CELE_F19C7.1 (Secreted protein) in Caenorhabditis elegans

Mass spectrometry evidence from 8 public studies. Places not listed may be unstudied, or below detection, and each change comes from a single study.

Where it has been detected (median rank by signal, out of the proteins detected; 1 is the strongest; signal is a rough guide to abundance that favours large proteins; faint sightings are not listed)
* whole body: #1000 of 5100 (3 studies, 710 to 1600)
* young adult: #1200 of 5200 (2 studies, 900 to 1400)
* larva: #1100 of 3300 (1 study)
* whole organism: #1500 of 4100 (2 studies, 1200 to 1800)

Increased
* adult day 12 vs adult day 2, both control RNAi, in whole adult Caenorhabditis elegans worms fed E. coli HT115: 1.6-fold (n=5)